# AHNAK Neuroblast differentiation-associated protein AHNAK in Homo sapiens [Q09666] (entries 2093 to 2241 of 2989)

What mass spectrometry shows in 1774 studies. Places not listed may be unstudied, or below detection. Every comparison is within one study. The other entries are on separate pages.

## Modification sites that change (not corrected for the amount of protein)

  S4908 phosphorylation (Q09666): human retinal pigment epithelial cells | okadaic acid vs untreated | 4.3x higher (n=3)
  S4908 phosphorylation (Q09666): human RPE-1 retinal pigment epithelial cells | DYRK1A(WT)-SFB overexpression vs parental | 1.7x higher (n=4)
  S4908 phosphorylation (Q09666): human RPE-1 retinal pigment epithelial cells | kinase-dead DYRK1A(K188R)-SFB vs wild-type DYRK1A-SFB overexpression | 1.5x lower (n=4)
  S4908 phosphorylation (Q09666): CMAS knockout THP-1 macrophages stimulated with LPS | lipid-tethered Siglec-9 glycopolypeptide vs vehicle, both with LPS for 5 min | 3x higher (n=3)
  S4912 phosphorylation (Q09666): human retinal pigment epithelial cells | USP7 inhibitor (4 h) vs untreated | 1.6x higher (n=2)
  S4912 phosphorylation (Q09666): human retinal pigment epithelial cells | okadaic acid vs untreated | 4.5x higher (n=3)
  S4933 phosphorylation (Q09666): human PANC-1 pancreatic carcinoma cells | vvDD-IL2 vaccinia virus infection vs mock | 1.8x higher (n=4)
  S4953 phosphorylation (Q09666): human BT-474 cells | 10% serum (10 min) vs untreated | 83x lower (n=4)
  S4953 phosphorylation (Q09666): human DLD-1 cells | 10% serum (10 min) vs untreated | 1.5x lower (n=4)
  S4953 phosphorylation (Q09666): human retinal pigment epithelial cells | okadaic acid vs untreated | 5.9x higher (n=3)
  S4960 phosphorylation (Q09666): human cardiac myocytes (HCM) in culture | 10% serum (10 min) vs untreated | 51x higher (n=4)
  S4960 phosphorylation (Q09666): human HCT116 cells | Salmonella infection (30 min) vs uninfected | 1.9x higher (n=3)
  S4960 phosphorylation (Q09666): human PANC-1 pancreatic carcinoma cells | vvDD-IL2 vaccinia virus infection vs mock | 1.7x higher (n=4)
  S4960 phosphorylation (Q09666): human retinal pigment epithelial cells | okadaic acid vs untreated | 4.3x higher (n=3)
  S4960 phosphorylation (Q09666): human SW-480 colorectal adenocarcinoma cells | LB-100 (4 µM, 12 h) vs untreated | 3.4x higher (n=4)
  S4986 phosphorylation (Q09666): human H1975 lung adenocarcinoma cells | osimertinib-resistant AZR4 vs sensitive parental, both treated with 50 nM osimertinib for 1 h | 3.1x higher (n=3)
  S4986 phosphorylation (Q09666): human MM.1S multiple myeloma cells | 18 nM carfilzomib (24 h) vs DMSO | 15x higher (n=3)
  S4993 phosphorylation (Q09666): human cardiac myocytes (HCM) in culture | 10% serum (10 min) vs untreated | 4100x lower (n=4)
  S4993 phosphorylation (Q09666): human HCT116 cells | Salmonella infection (30 min) vs uninfected | 2.6x higher (n=3)
  S4993 phosphorylation (Q09666): human HCT116 cells | Salmonella infection (2 h) vs uninfected | 2.2x higher (n=3)
  S4993 phosphorylation (Q09666): human PANC-1 pancreatic carcinoma cells | vvDD-IL2 vaccinia virus infection vs mock | 1.8x lower (n=4)
  S4993 phosphorylation (Q09666): human retinal pigment epithelial cells | USP7 inhibitor (2 h) vs untreated | 1.3x higher (n=3)
  S4993 phosphorylation (Q09666): human retinal pigment epithelial cells | USP7 inhibitor (4 h) vs untreated | 1.6x higher (n=2)
  S4993 phosphorylation (Q09666): human retinal pigment epithelial cells | okadaic acid vs untreated | 5.5x higher (n=3)
  S4993 phosphorylation (Q09666): human skin-derived mast cells cultured from skin | SCF (8 min) vs untreated | quantified only in SCF 8 min (n=3)
  S4993 phosphorylation (Q09666): CMAS knockout THP-1 macrophages stimulated with LPS | lipid-tethered Siglec-9 glycopolypeptide vs vehicle, both with LPS for 5 min | 3.6x higher (n=3)
  S4993 phosphorylation (Q09666): human U2OS cells | thapsigargin with PERK inhibitor (2 h) vs thapsigargin alone (1 h) | 2.5x lower (n=4)
  S4995 phosphorylation (Q09666): human A549 cells | HBSS starvation (1 h) vs fed DMEM | 3.6x higher (n=6)
  S4995 phosphorylation (Q09666): human retinal pigment epithelial cells | USP7 inhibitor (2 h) vs untreated | 1.9x higher (n=3)
  S4995 phosphorylation (Q09666): human retinal pigment epithelial cells | USP7 inhibitor (4 h) vs untreated | 3.4x higher (n=2)
  S4995 phosphorylation (Q09666): human retinal pigment epithelial cells | okadaic acid vs untreated | 4.1x higher (n=3)
  S4995 phosphorylation (Q09666): CMAS knockout THP-1 macrophages stimulated with LPS | lipid-tethered Siglec-9 glycopolypeptide vs vehicle, both with LPS for 5 min | 1.6x higher (n=3)
  S501 phosphorylation (Q09666): human cardiac myocytes (HCM) in culture | 10% serum (10 min) vs untreated | 3.4x lower (n=4)
  S501 phosphorylation (Q09666): human ML-1 cells | 10% serum (10 min) vs untreated | 2.5x higher (n=4)
  S501 phosphorylation (Q09666): human retinal pigment epithelial cells | USP7 inhibitor (2 h) vs untreated | 2.4x lower (n=3)
  S501 phosphorylation (Q09666): human retinal pigment epithelial cells | USP7 inhibitor (4 h) vs untreated | 2.7x lower (n=2)
  S501 phosphorylation (Q09666): human retinal pigment epithelial cells | okadaic acid vs untreated | 1.5x lower (n=3)
  S5013 phosphorylation (Q09666): human ML-1 cells | 10% serum (10 min) vs untreated | 1.9x higher (n=4)
  S5031 phosphorylation (Q09666): human liver cancer cells | PIM3 overexpression vs control | 2.2x higher (n=3)
  S5031 phosphorylation (Q09666): human OVCAR5 ovarian cancer cells | cisplatin for 24 h vs untreated, V5-CT45 cells | 13x lower (n=4)
  S5031 phosphorylation (Q09666): human retinal pigment epithelial cells | USP7 inhibitor (2 h) vs untreated | 1.8x higher (n=3)
  S5031 phosphorylation (Q09666): human retinal pigment epithelial cells | USP7 inhibitor (4 h) vs untreated | 2.8x higher (n=2)
  S5031 phosphorylation (Q09666): human retinal pigment epithelial cells | okadaic acid vs untreated | 2.4x higher (n=3)
  S5031 phosphorylation (Q09666): human RPE1 epithelial cells | DYRK1B-SFB overexpression (doxycycline, 36 h) vs DYRK1B control line | 1.8x lower (n=2)
  S5031 phosphorylation (Q09666): human RPE-1 retinal pigment epithelial cells | DYRK1A(WT)-SFB overexpression vs parental | 1.5x lower (n=4)
  S5031 phosphorylation (Q09666): human RPE-1 retinal pigment epithelial cells | kinase-dead DYRK1A(K188R)-SFB vs wild-type DYRK1A-SFB overexpression | 1.7x higher (n=4)
  S5031 phosphorylation (Q09666): human SW-480 colorectal adenocarcinoma cells | LB-100 (4 µM, 12 h) vs untreated | 4.7x higher (n=4)
  S5077 phosphorylation (Q09666): human 59M ovarian cancer cells | CT45 siRNA vs control siRNA, untreated | 2.5x lower (n=4)
  S5077 phosphorylation (Q09666): human H1944 lung adenocarcinoma cells grown after hormone deprivation | hydrocortisone (2.75 µM, 48 h) vs vehicle | 4.5x higher (n=3)
  S5077 phosphorylation (Q09666): human PANC-1 pancreatic carcinoma cells | vvDD-IL2 vaccinia virus infection vs mock | 1.4x higher (n=4)
  S508 phosphorylation (Q09666): human retinal pigment epithelial cells | USP7 inhibitor (2 h) vs untreated | 2.3x lower (n=3)
  S508 phosphorylation (Q09666): human retinal pigment epithelial cells | USP7 inhibitor (4 h) vs untreated | 2.5x lower (n=2)
  S508 phosphorylation (Q09666): human retinal pigment epithelial cells | okadaic acid vs untreated | 1.3x lower (n=3)
  S5099 phosphorylation (Q09666): human BT-474 cells | 10% serum (10 min) vs untreated | 3.2x higher (n=4)
  S5099 phosphorylation (Q09666): human cardiac myocytes (HCM) in culture | 10% serum (10 min) vs untreated | 4.4x higher (n=4)
  S5099 phosphorylation (Q09666): human DLD-1 cells | 10% serum (10 min) vs untreated | 3.2x higher (n=4)
  S5099 phosphorylation (Q09666): human NCI-H358 lung cancer cells | MRTX1257 (24 h) vs DMSO | 2.7x lower (n=4)
  S5099 phosphorylation (Q09666): human HaCaT cells | 10% serum (10 min) vs untreated | 1.8x higher (n=4)
  S5099 phosphorylation (Q09666): human HCT116 cells | Salmonella infection (30 min) vs uninfected | 2.5x higher (n=3)
  S5099 phosphorylation (Q09666): human HCT116 cells | Salmonella infection (2 h) vs uninfected | 1.8x higher (n=3)
  S5099 phosphorylation (Q09666): human HepG2 cells | 10% serum (10 min) vs untreated | 4.7x higher (n=4)
  S5099 phosphorylation (Q09666): human HMEC-1 microvascular endothelial cells | cardiac progenitor cell EVs (30 min) vs PBS | 1.7x higher (n=3)
  S5099 phosphorylation (Q09666): mononuclear cells from acute myeloid leukemia patient blood, snap-frozen | overnight delay vs direct processing, both snap-frozen | 3.8x higher (n=2)
  S5099 phosphorylation (Q09666): human MCF7 breast cancer cells | EGF 5 nM (10 min) vs unstimulated in parental cells | 8.2x higher (n=3)
  S5099 phosphorylation (Q09666): human MIA PaCa-2 cells | 10% serum (10 min) vs untreated | 2.3x higher (n=4)
  S5099 phosphorylation (Q09666): human ML-1 cells | 10% serum (10 min) vs untreated | 1.9x higher (n=4)
  S5099 phosphorylation (Q09666): human PANC-1 pancreatic carcinoma cells | vvDD-IL2 vaccinia virus infection vs mock | 2.8x higher (n=4)
  S5099 phosphorylation (Q09666): human retinal pigment epithelial cells | USP7 inhibitor (2 h) vs untreated | 2.8x higher (n=3)
  S5099 phosphorylation (Q09666): human retinal pigment epithelial cells | USP7 inhibitor (4 h) vs untreated | 2.2x higher (n=2)
  S5099 phosphorylation (Q09666): human retinal pigment epithelial cells | okadaic acid vs untreated | 3.8x higher (n=3)
  S5099 phosphorylation (Q09666): differentiated human SGBS adipocytes at day 12 | 2 µM rosiglitazone vs solvent control | quantified only in rosiglitazone (n=4)
  S5099 phosphorylation (Q09666): differentiated human SGBS adipocytes at day 12 vs human SGBS preadipocytes | differentiated adipocytes (solvent) vs preadipocytes | quantified only in preadipocytes (n=4)
  S5099 phosphorylation (Q09666): human skin-derived mast cells cultured from skin | SCF (8 min) vs untreated | 34x higher (n=3)
  S5099 phosphorylation (Q09666): human skin-derived mast cells cultured from skin | SCF (30 min) vs untreated | quantified only in SCF 30 min (n=3)
  S5099 phosphorylation (Q09666): human skin-derived mast cells cultured from foreskin tissue | SCF (8 min) vs untreated | quantified only in SCF 8 min (n=3)
  S5099 phosphorylation (Q09666): human skin-derived mast cells cultured from foreskin tissue | SCF (30 min) vs untreated | quantified only in SCF 30 min (n=3)
  S5099 phosphorylation (Q09666): human SW837 colorectal cancer cells | MRTX1257 (24 h) vs DMSO | 1.6x lower (n=4)
  S5099 phosphorylation (Q09666): human WM239a melanoma cells stably expressing BRAF V600E | trametinib (1 µM, 2 h) vs DMSO | 6.9x lower (n=4)
  S5099 phosphorylation (Q09666): human WM239a melanoma cells stably transfected with empty vector | 100 nM trametinib (2 h) vs DMSO | 3.6x lower (n=4)
  S511 phosphorylation (Q09666): human 5637 bladder cancer cells | hypoxia and glucose deprivation vs normoxia and glucose-replete | 2.6x lower (n=3)
  S511 phosphorylation (Q09666): human BT-474 cells | 10% serum (10 min) vs untreated | 1.9x higher (n=4)
  S511 phosphorylation (Q09666): human cardiac myocytes (HCM) in culture | 10% serum (10 min) vs untreated | 1.8x higher (n=4)
  S511 phosphorylation (Q09666): human DLD-1 cells | 10% serum (10 min) vs untreated | 1.6x higher (n=4)
  S511 phosphorylation (Q09666): human H1944 lung adenocarcinoma cells grown after hormone deprivation | hydrocortisone (2.75 µM, 48 h) vs vehicle | 3.5x higher (n=3)
  S511 phosphorylation (Q09666): human H1975 lung adenocarcinoma cells | osimertinib-resistant AZR4 vs sensitive parental, both treated with 50 nM osimertinib for 1 h | 1.7x higher (n=3)
  S511 phosphorylation (Q09666): human NCI-H358 lung cancer cells | MRTX1257 (24 h) vs DMSO | 1.4x lower (n=4)
  S511 phosphorylation (Q09666): human HCT116 cells | Salmonella infection (30 min) vs uninfected | 3x lower (n=3)
  S511 phosphorylation (Q09666): human HCT116 cells | Salmonella infection (2 h) vs uninfected | 2.4x lower (n=3)
  S511 phosphorylation (Q09666): human HepG2 cells | 10% serum (10 min) vs untreated | 1.6x higher (n=4)
  S511 phosphorylation (Q09666): human MCF7 breast cancer cells | tamoxifen-resistant (TAMR) vs parental, both serum-starved and unstimulated | 5.7x lower (n=3)
  S511 phosphorylation (Q09666): human ML-1 cells | 10% serum (10 min) vs untreated | 2.1x higher (n=4)
  S511 phosphorylation (Q09666): human OVCAR5 ovarian cancer cells | cisplatin for 24 h vs untreated, V5 control cells | 1.6x lower (n=4)
  S511 phosphorylation (Q09666): human retinal pigment epithelial cells | USP7 inhibitor (2 h) vs untreated | 1.9x lower (n=3)
  S511 phosphorylation (Q09666): human retinal pigment epithelial cells | USP7 inhibitor (4 h) vs untreated | 2x lower (n=2)
  S511 phosphorylation (Q09666): human RPE1 epithelial cells | DYRK1B-SFB overexpression (doxycycline, 36 h) vs DYRK1B control line | 2.3x lower (n=2)
  S511 phosphorylation (Q09666): differentiated human SGBS adipocytes at day 12 | 2 µM rosiglitazone vs solvent control | 13x higher (n=4)
  S511 phosphorylation (Q09666): human skin-derived mast cells cultured from skin | SCF (8 min) vs untreated | 7.1x higher (n=3)
  S511 phosphorylation (Q09666): human skin-derived mast cells cultured from skin | SCF (30 min) vs untreated | 8.7x higher (n=3)
  S511 phosphorylation (Q09666): human skin-derived mast cells cultured from foreskin tissue | SCF (8 min) vs untreated | 7.1x higher (n=3)
  S511 phosphorylation (Q09666): human skin-derived mast cells cultured from foreskin tissue | SCF (30 min) vs untreated | 8.7x higher (n=3)
  S511 phosphorylation (Q09666): human SW-480 colorectal adenocarcinoma cells | LB-100 (4 µM, 12 h) vs untreated | 1.7x higher (n=4)
  S5110 phosphorylation (Q09666): human BT-474 cells | 10% serum (10 min) vs untreated | 2.3x higher (n=4)
  S5110 phosphorylation (Q09666): human cardiac organoids derived from pluripotent stem cells in culture | mavacamten vs DMSO control | 1.6x lower (n=4)
  S5110 phosphorylation (Q09666): human cardiac myocytes (HCM) in culture | 10% serum (10 min) vs untreated | 1.6x higher (n=4)
  S5110 phosphorylation (Q09666): human coronary artery endothelial cells in culture | VEGFA (5 min) vs untreated | 2.4x higher (n=4)
  S5110 phosphorylation (Q09666): human coronary artery endothelial cells in culture | VEGFA (15 min) vs untreated | 3.2x higher (n=4)
  S5110 phosphorylation (Q09666): human D425 medulloblastoma cells | bFGF (50 ng/ml, 5 min) vs PBS, both with DMSO pretreatment | 1.6x higher (n=3)
  S5110 phosphorylation (Q09666): human D425 medulloblastoma cells | bFGF (50 ng/ml, 5 min) vs PBS, both with Prostetin pretreatment | 2.2x higher (n=3)
  S5110 phosphorylation (Q09666): human DLD-1 cells | 10% serum (10 min) vs untreated | 2.8x higher (n=4)
  S5110 phosphorylation (Q09666): human NCI-H358 lung cancer cells | MRTX1257 (24 h) vs DMSO | 2.7x lower (n=4)
  S5110 phosphorylation (Q09666): human HaCaT cells | 10% serum (10 min) vs untreated | 2.2x higher (n=4)
  S5110 phosphorylation (Q09666): left ventricle myocardium of adult humans | advanced heart failure vs non-failing control | 1.9x higher (n=8)
  S5110 phosphorylation (Q09666): human HepG2 cells | 10% serum (10 min) vs untreated | 2.1x higher (n=4)
  S5110 phosphorylation (Q09666): human foreskin fibroblast HFF-1 cells | monkeypox virus infection (24 h) vs mock | 1.8x higher (n=5)
  S5110 phosphorylation (Q09666): human HMEC-1 microvascular endothelial cells | calcium ionophore-derived EVs (30 min) vs PBS | 2.7x higher (n=3)
  S5110 phosphorylation (Q09666): human MDA-MB-231 breast cancer cells | 500 nM HSND80 (4 h) vs DMSO | 4.7x lower (n=4)
  S5110 phosphorylation (Q09666): human MIA PaCa-2 pancreatic cancer cells | MRTX1257 (24 h) vs DMSO | 1.7x lower (n=4)
  S5110 phosphorylation (Q09666): human ML-1 cells | 10% serum (10 min) vs untreated | 1.6x higher (n=4)
  S5110 phosphorylation (Q09666): human MM.1S multiple myeloma cells | 18 nM carfilzomib (24 h) vs DMSO | 21x higher (n=3)
  S5110 phosphorylation (Q09666): human MM.1S multiple myeloma cells | z-VAD-FMK added to carfilzomib vs carfilzomib alone | 2.8x higher (n=3)
  S5110 phosphorylation (Q09666): human OVCAR-8 ovarian cancer cells | brigatinib (2.5 µM, 1 h) vs untreated | 1.9x lower (n=3)
  S5110 phosphorylation (Q09666): human OVCAR-8 ovarian cancer cells | brigatinib (2.5 µM, 24 h) vs untreated | 2.1x lower (n=3)
  S5110 phosphorylation (Q09666): human retinal pigment epithelial cells | USP7 inhibitor (2 h) vs untreated | 2.6x higher (n=3)
  S5110 phosphorylation (Q09666): human retinal pigment epithelial cells | USP7 inhibitor (4 h) vs untreated | 2.7x higher (n=2)
  S5110 phosphorylation (Q09666): human retinal pigment epithelial cells | okadaic acid vs untreated | 2.9x higher (n=3)
  S5110 phosphorylation (Q09666): human RMS559 rhabdomyosarcoma cells (FGFR4 V550L) | LY2874455 (100 nM) vs FGF1 (100 ng/ml) | 6.4x lower (n=3)
  S5110 phosphorylation (Q09666): differentiated human SGBS adipocytes at day 12 | 2 µM rosiglitazone vs solvent control | 2.4x higher (n=4)
  S5110 phosphorylation (Q09666): differentiated human SGBS adipocytes at day 12 vs human SGBS preadipocytes | differentiated adipocytes (solvent) vs preadipocytes | 28x lower (n=4)
  S5110 phosphorylation (Q09666): human SH-SY5Y neuroblastoma cells, serum-starved for 4 h | IGF-1 (10 nM, 15 min) vs unstimulated | 2.6x higher (n=6)
  S5110 phosphorylation (Q09666): human SH-SY5Y neuroblastoma cells, serum-starved for 4 h | 1Ins analog (10 nM, 15 min) vs unstimulated | 3.2x higher (n=6)
  S5110 phosphorylation (Q09666): human skin-derived mast cells cultured from skin | SCF (8 min) vs untreated | 13x higher (n=3)
  S5110 phosphorylation (Q09666): human skin-derived mast cells cultured from skin | SCF (30 min) vs untreated | 24x higher (n=3)
  S5110 phosphorylation (Q09666): human skin-derived mast cells cultured from foreskin tissue | SCF (8 min) vs untreated | 17x higher (n=3)
  S5110 phosphorylation (Q09666): human skin-derived mast cells cultured from foreskin tissue | SCF (30 min) vs untreated | 24x higher (n=3)
  S5110 phosphorylation (Q09666): human T24 bladder cancer cells | hypoxia and glucose deprivation vs normoxia and glucose-replete | 2x lower (n=3)
  S5110 phosphorylation (Q09666): CMAS knockout THP-1 macrophages stimulated with LPS | lipid-tethered Siglec-9 glycopolypeptide vs vehicle, both with LPS for 5 min | 2.2x higher (n=3)
  S5110 phosphorylation (Q09666): human WM239a melanoma cells stably expressing BRAF V600E | trametinib (1 µM, 2 h) vs DMSO | 9.4x lower (n=4)
  S5110 phosphorylation (Q09666): human WM239a melanoma cells stably transfected with empty vector | 100 nM trametinib (2 h) vs DMSO | 6.6x lower (n=4)
  S5125 phosphorylation (Q09666): human retinal pigment epithelial cells | okadaic acid vs untreated | 11x higher (n=3)
  S5151 phosphorylation (Q09666): human HaCaT cells | 10% serum (10 min) vs untreated | 19x higher (n=4)
  S5186 phosphorylation (Q09666): human PANC-1 pancreatic carcinoma cells | vvDD-IL2 vaccinia virus infection vs mock | 1.7x higher (n=4)
  S5195 phosphorylation (Q09666): human BT-474 cells | 10% serum (10 min) vs untreated | 3.2x lower (n=4)
  S5195 phosphorylation (Q09666): human cardiac myocytes (HCM) in culture | 10% serum (10 min) vs untreated | 1.5x lower (n=4)
  S5195 phosphorylation (Q09666): human ML-1 cells | 10% serum (10 min) vs untreated | 1.6x higher (n=4)
  S5195 phosphorylation (Q09666): human OVCAR5 ovarian cancer cells | cisplatin for 24 h vs untreated, V5 control cells | 2.8x lower (n=4)
  S5195 phosphorylation (Q09666): human retinal pigment epithelial cells | USP7 inhibitor (4 h) vs untreated | 1.6x higher (n=2)
  S5195 phosphorylation (Q09666): human retinal pigment epithelial cells | okadaic acid vs untreated | 4.9x higher (n=3)
  S521 phosphorylation (Q09666): human cardiac myocytes (HCM) in culture | 10% serum (10 min) vs untreated | 4.2x higher (n=4)
  S521 phosphorylation (Q09666): human ML-1 cells | 10% serum (10 min) vs untreated | 18x higher (n=4)